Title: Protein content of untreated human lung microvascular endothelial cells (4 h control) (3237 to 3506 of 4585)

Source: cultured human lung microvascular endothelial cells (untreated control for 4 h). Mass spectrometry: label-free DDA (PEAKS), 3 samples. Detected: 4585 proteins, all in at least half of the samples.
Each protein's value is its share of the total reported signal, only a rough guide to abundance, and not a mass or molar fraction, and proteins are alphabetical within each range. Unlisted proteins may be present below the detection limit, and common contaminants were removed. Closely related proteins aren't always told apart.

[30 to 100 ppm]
- AACS (Acetoacetyl-CoA synthetase) [Q86V21]
- ACOX1 (Peroxisomal acyl-coenzyme A oxidase 1) [Q15067]
- ACTN3 (Alpha-actinin-3) [Q08043]
- ADAMTSL1 (ADAMTS-like protein 1) [Q8N6G6]
- ADISSP (Adipose-secreted signaling protein) [Q9GZN8]
- AHCTF1 (Protein ELYS) [Q8WYP5]
- ALG3 (Dol-P-Man:Man(5)GlcNAc(2)-PP-Dol alpha-1,3-mannosyltransferase) [Q92685]
- ALG6 (Dolichyl pyrophosphate Man9GlcNAc2 alpha-1,3-glucosyltransferase) [Q9Y672]
- ANK3 (Ankyrin-3) [Q12955]
- APBB2 (Amyloid beta precursor protein binding family B member 2) [Q92870]
- APOBEC3C (DNA dC->dU-editing enzyme APOBEC-3C) [Q9NRW3]
- AQR (RNA helicase aquarius) [O60306]
- ARFGAP3 (ADP-ribosylation factor GTPase-activating protein 3) [Q9NP61]
- ARFIP2 (Arfaptin-2) [A0A087X1E4]
- ARHGAP23 (Rho GTPase-activating protein 23) [Q9P227]
- ARHGAP5 (Rho GTPase-activating protein 5) [Q13017]
- ARMC10 (Armadillo repeat-containing protein 10) [Q8N2F6]
- ARMC6 (Armadillo repeat-containing protein 6) [Q6NXE6]
- ARSB (Arylsulfatase B) [P15848]
- ATP11C (Phospholipid-transporting ATPase) [A0A067XG54]
- ATP4A (Potassium-transporting ATPase alpha chain 1) [P20648]
- ATP9A (Probable phospholipid-transporting ATPase IIA) [O75110]
- B3GLCT (Beta-1,3-glucosyltransferase) [Q6Y288]
- BABAM2 (BRISC and BRCA1-A complex member 2) [Q9NXR7]
- C3 (Complement C3) [P01024]
- CAMK4 (Calcium/calmodulin-dependent protein kinase type IV) [Q16566]
- CAMSAP1 (Calmodulin-regulated spectrin-associated protein 1) [Q5T5Y3]
- CARD8 (Caspase recruitment domain-containing protein 8) [Q9Y2G2]
- CBL (E3 ubiquitin-protein ligase CBL) [P22681]
- CCDC12 (Coiled-coil domain containing 12, isoform CRA_a) [J3KR35]
- CCDC88A (Girdin) [Q3V6T2]
- CD99L2 (CD99 antigen-like protein 2) [Q8TCZ2]
- CDK9 (Cyclin-dependent kinase 9) [P50750]
- CDKN2AIP (CDKN2A-interacting protein) [Q9NXV6]
- CHMP2A (Charged multivesicular body protein 2a) [O43633]
- CLEC2B (C-type lectin domain family 2 member B) [Q92478]
- COG7 (Conserved oligomeric Golgi complex subunit 7) [P83436]
- COIL (Coilin) [P38432]
- COMMD1 (COMM domain-containing protein 1) [Q8N668]
- COX7A2L (Cytochrome c oxidase subunit 7A-related protein, mitochondrial) [H0YBD2]
- CRYBG1 (Beta/gamma crystallin domain-containing protein 1) [Q9Y4K1]
- CTHRC1 (Collagen triple helix repeat-containing protein 1) [Q96CG8]
- CTPS2 (CTP synthase 2) [Q9NRF8]
- CTR9 (RNA polymerase-associated protein CTR9 homolog) [Q6PD62]
- CYFIP2 (Cytoplasmic FMR1-interacting protein) [E7EVJ5]
- DCAF7 (DDB1- and CUL4-associated factor 7) [P61962]
- DCK (Deoxycytidine kinase) [P27707]
- DDX3Y (ATP-dependent RNA helicase DDX3Y) [O15523]
- DERL1 (Derlin) [B4E1G1]
- DHX16 (Pre-mRNA-splicing factor ATP-dependent RNA helicase DHX16) [O60231]
- DIMT1 (Dimethyladenosine transferase) [Q9UNQ2]
- DLGAP4 (Disks large-associated protein 4) [Q9Y2H0]
- DSP (Desmoplakin) [P15924]
- DUSP23 (Dual specificity protein phosphatase 23) [Q9BVJ7]
- EBNA1BP2 (EBNA1 binding protein 2, isoform CRA_d) [H7C2Q8]
- EEF2K (Eukaryotic elongation factor 2 kinase) [O00418]
- EIF4EBP1 (Eukaryotic translation initiation factor 4E-binding protein 1) [Q13541]
- EML2 (Echinoderm microtubule-associated protein-like 2) [K7EIK7]
- ENDOG (Endonuclease G, mitochondrial) [Q14249]
- ERCC2 (General transcription and DNA repair factor IIH helicase subunit XPD) [P18074]
- ERG28 (Ergosterol biosynthetic protein 28 homolog) [Q9UKR5]
- EXOSC2 (Exosome complex component RRP4) [Q13868]
- FECH (Ferrochelatase) [A0A499FJN5]
- FIBP (Acidic fibroblast growth factor intracellular-binding protein) [O43427]
- FKBP7 (Peptidyl-prolyl cis-trans isomerase FKBP7) [Q9Y680]
- FN3KRP (Ketosamine-3-kinase) [Q9HA64]
- FOXK1 (Forkhead box protein K1) [P85037]
- GALM (Galactose mutarotase) [Q96C23]
- GALNT6 (Polypeptide N-acetylgalactosaminyltransferase 6) [Q8NCL4]
- GIMAP1 (GTPase IMAP family member 1) [Q8WWP7]
- GIMAP8 (GTPase IMAP family member 8) [Q8ND71]
- GLRX5 (Glutaredoxin-related protein 5, mitochondrial) [Q86SX6]
- GNAS (Guanine nucleotide-binding protein G(s) subunit alpha isoforms short) [A0A590UJG5]
- GOLGA7 (Golgin subfamily A member 7) [Q7Z5G4]
- GOLPH3 (Golgi phosphoprotein 3) [Q9H4A6]
- GOLT1B (Vesicle transport protein GOT1B) [Q9Y3E0]
- GPALPP1 (GPALPP motifs-containing protein 1) [Q8IXQ4]
- GPR107 (G protein-coupled receptor 107, isoform CRA_c) [G5E994]
- GPS1 (COP9 signalosome complex subunit 1) [C9JFE4]
- GSTZ1 (Maleylacetoacetate isomerase) [G3V267]
- GTF2B (Transcription initiation factor IIB) [Q00403]
- GYG1 (Glycogenin-1) [P46976]
- HDHD5 (Haloacid dehalogenase-like hydrolase domain-containing 5) [Q9BXW7]
- HNRNPC (Heterogeneous nuclear ribonucleoproteins C1/C2) [G3V4C1]
- HPF1 (Histone PARylation factor 1) [Q9NWY4]
- HSDL1 (Inactive hydroxysteroid dehydrogenase-like protein 1) [Q3SXM5]
- HSPA2 (Heat shock-related 70 kDa protein 2) [P54652]
- HSPA4L (Heat shock 70 kDa protein 4L) [O95757]
- HTATSF1 (17S U2 SnRNP complex component HTATSF1) [O43719]
- IK (Protein Red) [Q13123]
- INTS3 (Integrator complex subunit 3) [Q68E01]
- IRF2BP2 (Interferon regulatory factor 2-binding protein 2) [Q7Z5L9]
- ISCU (Iron-sulfur cluster assembly enzyme ISCU) [Q9H1K1]
- KIAA2013 (Uncharacterized protein KIAA2013) [Q8IYS2]
- KIF13B (Kinesin-like protein KIF13B) [Q9NQT8]
- KIF3A (Kinesin-like protein) [A0A087X011]
- LAMB2 (Laminin subunit beta-2) [P55268]
- LGALS8 (Galectin-8) [O00214]
- LPCAT1 (Lysophosphatidylcholine acyltransferase 1) [Q8NF37]
- MAN1A1 (Mannosyl-oligosaccharide 1,2-alpha-mannosidase IA) [P33908]
- MAN1B1 (Endoplasmic reticulum mannosyl-oligosaccharide 1,2-alpha-mannosidase) [A0A804HJ66]
- MAP2K4 (Dual specificity mitogen-activated protein kinase kinase 4) [P45985]
- MCCC1 (Methylcrotonoyl-CoA carboxylase subunit alpha, mitochondrial) [Q96RQ3]
- MDN1 (Midasin) [Q9NU22]
- MED27 (Cofactor required for Sp1 transcriptional activation subunit 8) [A0A494C0K7]
- MED4 (Mediator of RNA polymerase II transcription subunit 4) [Q9NPJ6]
- METTL13 (eEF1A lysine and N-terminal methyltransferase) [Q8N6R0]
- MFAP1 (Microfibrillar-associated protein 1) [P55081]
- MGST2 (Microsomal glutathione S-transferase 2) [Q99735]
- MICU2 (Calcium uptake protein 2, mitochondrial) [Q8IYU8]
- MINK1 (Misshapen-like kinase 1) [Q8N4C8]
- MOB2 (MOB kinase activator 2) [A0A087WVS8]
- MON2 (Protein MON2 homolog) [Q7Z3U7]
- MPP1 (55 kDa erythrocyte membrane protein) [Q00013]
- MRM3 (rRNA methyltransferase 3, mitochondrial) [Q9HC36]
- MRPL13 (Large ribosomal subunit protein uL13m) [Q9BYD1]
- MRPL47 (Large ribosomal subunit protein uL29m) [Q9HD33]
- MRPL49 (Large ribosomal subunit protein mL49) [Q13405]
- MRPS16 (Small ribosomal subunit protein bS16m) [Q9Y3D3]
- MT1F (Metallothionein-1F) [P04733]
- MTDH (Protein LYRIC) [Q86UE4]
- MTSS1 (Protein MTSS 1) [O43312]
- MYD88 (Myeloid differentiation primary response protein MyD88) [Q99836]
- NAA15 (N-alpha-acetyltransferase 15, NatA auxiliary subunit) [Q9BXJ9]
- NACC1 (Nucleus accumbens-associated protein 1) [Q96RE7]
- NADK2 (NAD kinase 2, mitochondrial) [Q4G0N4]
- NCAPD2 (Condensin complex subunit 1) [Q15021]
- NCAPG (Condensin complex subunit 3) [Q9BPX3]
- NCOA5 (Nuclear receptor coactivator 5) [Q9HCD5]
- NDE1 (Nuclear distribution protein nudE homolog 1) [Q9NXR1]
- NDRG3 (Protein NDRG3) [Q9UGV2]
- NDUFAF2 (NADH dehydrogenase [ubiquinone] 1 alpha subcomplex assembly factor 2) [Q8N183]
- NDUFB11 (NADH dehydrogenase [ubiquinone] 1 beta subcomplex subunit 11, mitochondrial) [Q9NX14]
- NDUFB5 (Complex I-SGDH) [H0Y886]
- NEMF (Ribosome quality control complex subunit NEMF) [O60524]
- NFKB2 (Nuclear factor NF-kappa-B p100 subunit) [Q00653]
- NIF3L1 (NIF3-like protein 1) [Q9GZT8]
- NIP7 (60S ribosome subunit biogenesis protein NIP7 homolog) [Q9Y221]
- NIPBL (Nipped-B-like protein) [Q6KC79]
- NKRF (NF-kappa-B-repressing factor) [O15226]
- NME2P1 (Putative nucleoside diphosphate kinase) [O60361]
- NMI (N-myc-interactor) [Q13287]
- NOC4L (Nucleolar complex protein 4 homolog) [Q9BVI4]
- NOL6 (Nucleolar protein 6) [Q9H6R4]
- NOP53 (Ribosome biogenesis protein NOP53) [Q9NZM5]
- NT5C3A (Cytosolic 5'-nucleotidase 3A) [Q9H0P0]
- NTAN1 (Protein N-terminal asparagine amidohydrolase) [Q96AB6]
- NUDCD3 (NudC domain-containing protein 3) [Q8IVD9]
- NUP153 (Nuclear pore complex protein Nup153) [P49790]
- OTUD4 (OTU domain-containing protein 4) [Q01804]
- OTUD6B (Deubiquitinase OTUD6B) [Q8N6M0]
- OXA1L (Mitochondrial inner membrane protein OXA1L) [Q15070]
- PACSIN3 (Protein kinase C and casein kinase substrate in neurons protein 3) [Q9UKS6]
- PAK1IP1 (p21-activated protein kinase-interacting protein 1) [Q9NWT1]
- PALLD (Palladin) [Q8WX93]
- PALS1 (Protein PALS1) [Q8N3R9]
- PAPOLA (Poly(A) polymerase alpha) [P51003]
- PBK (Lymphokine-activated killer T-cell-originated protein kinase) [Q96KB5]
- PDE6D (Retinal rod rhodopsin-sensitive cGMP 3',5'-cyclic phosphodiesterase subunit delta) [O43924]
- PDHX (Pyruvate dehydrogenase protein X component, mitochondrial) [O00330]
- PDLIM2 (PDZ and LIM domain protein 2) [Q96JY6]
- PI4KA (Phosphatidylinositol 4-kinase alpha) [P42356]
- PIGK (GPI-anchor transamidase) [Q92643]
- PIGU (GPI-anchor transamidase component PIGU) [Q9H490]
- PIP4K2B (Phosphatidylinositol 5-phosphate 4-kinase type-2 beta) [P78356]
- PITPNA (Phosphatidylinositol transfer protein alpha isoform) [Q00169]
- PLPP1 (Phospholipid phosphatase 1) [O14494]
- PLXNB2 (Plexin-B2) [O15031]
- POGLUT2 (Protein O-glucosyltransferase 2) [Q6UW63]
- POGZ (Pogo transposable element with ZNF domain) [Q7Z3K3]
- POLR2E (DNA-directed RNA polymerases I, II, and III subunit RPABC1) [P19388]
- POTEF (POTE ankyrin domain family member F) [A5A3E0]
- PPIF (Peptidyl-prolyl cis-trans isomerase F, mitochondrial) [P30405]
- PPP1CC (Serine/threonine-protein phosphatase PP1-gamma catalytic subunit) [P36873]
- PPP1R8 (Nuclear inhibitor of protein phosphatase 1) [Q12972]
- PPWD1 (Peptidylprolyl isomerase domain and WD repeat-containing protein 1) [Q96BP3]
- PREB (Guanine nucleotide-exchange factor SEC12) [Q9HCU5]
- PRKAB1 (5'-AMP-activated protein kinase subunit beta-1) [Q9Y478]
- PRORP (Mitochondrial ribonuclease P catalytic subunit) [O15091]
- PSTPIP2 (Proline-serine-threonine phosphatase-interacting protein 2) [Q9H939]
- PTPRA (Receptor-type tyrosine-protein phosphatase alpha) [P18433]
- PUS1 (tRNA pseudouridine synthase A) [F5H1S9]
- RAB12 (Ras-related protein Rab-12) [A0A3B3ITT1]
- RAB4A (Ras-related protein Rab-4A) [P20338]
- RAD23A (UV excision repair protein RAD23 homolog A) [P54725]
- RANBP9 (Ran-binding protein 9) [Q96S59]
- RAPH1 (Ras-associated and pleckstrin homology domains-containing protein 1) [Q70E73]
- RASAL2 (Ras GTPase-activating protein nGAP) [Q9UJF2]
- RBM19 (Probable RNA-binding protein 19) [Q9Y4C8]
- RBM34 (RNA-binding protein 34) [A2A2V2]
- RBM42 (RNA-binding motif protein 42) [K7EP90]
- RBM5 (RNA-binding protein 5) [P52756]
- RIN1 (Ras and Rab interactor 1) [Q13671]
- RIN2 (Ras and Rab interactor 2) [E7EPJ1]
- RINT1 (RAD50-interacting protein 1) [Q6NUQ1]
- RIPK2 (Receptor-interacting serine/threonine-protein kinase 2) [O43353]
- RIT1 (GTP-binding protein Rit1) [Q92963]
- RMDN3 (Regulator of microtubule dynamics protein 3) [Q96TC7]
- RNF20 (E3 ubiquitin-protein ligase BRE1A) [Q5VTR2]
- RPP40 (Ribonuclease P protein subunit p40) [O75818]
- RPRD1A (Regulation of nuclear pre-mRNA domain-containing protein 1A) [A0A0C4DGQ6]
- RPS6KA3 (Ribosomal protein S6 kinase alpha-3) [P51812]
- RRP9 (U3 small nucleolar RNA-interacting protein 2) [O43818]
- RTF2 (Replication termination factor 2) [Q9BY42]
- RUFY2 (RUN and FYVE domain-containing protein 2) [Q8WXA3]
- SCRN3 (Secernin-3) [Q0VDG4]
- SENP3 (Sentrin-specific protease 3) [Q9H4L4]
- SERINC1 (Serine incorporator 1) [Q9NRX5]
- SH2D3C (SH2 domain-containing protein 3C) [Q8N5H7]
- SH3D19 (SH3 domain-containing protein 19) [A0A0U1RQE4]
- SH3GLB1 (Endophilin-B1) [Q9Y371]
- SHMT1 (Serine hydroxymethyltransferase, cytosolic) [P34896]
- SHOC2 (Leucine-rich repeat protein SHOC-2) [Q9UQ13]
- SHTN1 (Shootin-1) [A0MZ66]
- SLC17A5 (Sialin) [Q9NRA2]
- SLC38A10 (Solute carrier family 38 member 10) [Q9HBR0]
- SMAD4 (Mothers against decapentaplegic homolog) [K7EIU8]
- SMCHD1 (Structural maintenance of chromosomes flexible hinge domain-containing protein 1) [A6NHR9]
- SMYD5 (Protein-lysine N-trimethyltransferase SMYD5) [Q6GMV2]
- SNX5 (Sorting nexin-5) [Q9Y5X3]
- SPG21 (Maspardin) [Q9NZD8]
- SPRYD7 (SPRY domain-containing protein 7) [Q5W111]
- SRGAP2 (SLIT-ROBO Rho GTPase-activating protein 2) [B7ZM87]
- SRPK1 (SRSF protein kinase 1) [H3BLV9]
- SSH3 (Protein phosphatase Slingshot homolog 3) [Q8TE77]
- STK38 (Serine/threonine-protein kinase 38) [Q15208]
- STX3 (Syntaxin-3) [A0A0C4DGE4]
- STX5 (Syntaxin-5) [Q13190]
- SUMF1 (Formylglycine-generating enzyme) [Q8NBK3]
- SUSD5 (Sushi domain-containing protein 5) [O60279]
- SYNE2 (Nesprin-2) [Q8WXH0]
- SZRD1 (SUZ RNA-binding domain-containing) [Q7Z422]
- TBC1D22A (TBC1 domain family member 22A) [A0A0A0MRY0]
- TBC1D24 (TBC1 domain family member 24) [Q9ULP9]
- TBC1D9 (TBC1 domain family member 9) [Q6ZT07]
- TCIM (Transcriptional and immune response regulator) [Q9NR00]
- TFCP2 (Alpha-globin transcription factor CP2) [Q12800]
- THUMPD1 (THUMP domain-containing protein 1) [Q9NXG2]
- TIMM23B (Mitochondrial import inner membrane translocase subunit Tim23B) [Q5SRD1]
- TIMM29 (Mitochondrial import inner membrane translocase subunit Tim29) [Q9BSF4]
- TIMP2 (Metalloproteinase inhibitor 2) [P16035]
- TLR2 (Toll-like receptor 2) [O60603]
- TMED4 (Transmembrane emp24 domain-containing protein 4) [Q7Z7H5]
- TMEM192 (Transmembrane protein 192) [Q8IY95]
- TNFAIP8L3 (Tumor necrosis factor alpha-induced protein 8-like protein 3) [Q5GJ75]
- TOP2B (DNA topoisomerase 2-beta) [Q02880]
- TRAPPC5 (Trafficking protein particle complex subunit 5) [Q8IUR0]
- TRIM32 (E3 ubiquitin-protein ligase TRIM32) [Q13049]
- TSR1 (Pre-rRNA-processing protein TSR1 homolog) [Q2NL82]
- TTC27 (Tetratricopeptide repeat protein 27) [Q6P3X3]
- TUBB1 (Tubulin beta-1 chain) [Q9H4B7]
- TUBB2B (Tubulin beta-2B chain) [Q9BVA1]
- TUT7 (Terminal uridylyltransferase 7) [Q5VYS8]
- TYMS (Thymidylate synthase) [P04818]
- UBA7 (Ubiquitin-like modifier-activating enzyme 7) [P41226]
- UBAP2 (Ubiquitin-associated protein 2) [Q5T6F2]
- UBE2V2 (Ubiquitin-conjugating enzyme E2 variant 2) [Q15819]
- UBR1 (E3 ubiquitin-protein ligase UBR1) [Q8IWV7]
- UQCC2 (Ubiquinol-cytochrome c reductase complex assembly factor 2) [Q9BRT2]
- UTP18 (U3 small nucleolar RNA-associated protein 18 homolog) [Q9Y5J1]
- VIPAS39 (Spermatogenesis-defective protein 39 homolog) [G3V4K3]
- VPS35L (VPS35 endosomal protein-sorting factor-like) [F5H7K1]
- VPS4A (Vacuolar protein sorting-associated protein 4A) [Q9UN37]
- WDR13 (WD repeat-containing protein 13) [Q9H1Z4]
- WDR3 (WD repeat-containing protein 3) [Q9UNX4]
- WDR48 (WD repeat-containing protein 48) [Q8TAF3]
- ZC3HC1 (Zinc finger C3HC-type protein 1) [Q86WB0]
- ZFYVE16 (Zinc finger FYVE domain-containing protein 16) [Q7Z3T8]
- ZNFX1 (NFX1-type zinc finger-containing protein 1) [Q9P2E3]
- ZNG1A (Zinc-regulated GTPase metalloprotein activator 1A) [Q9BRT8]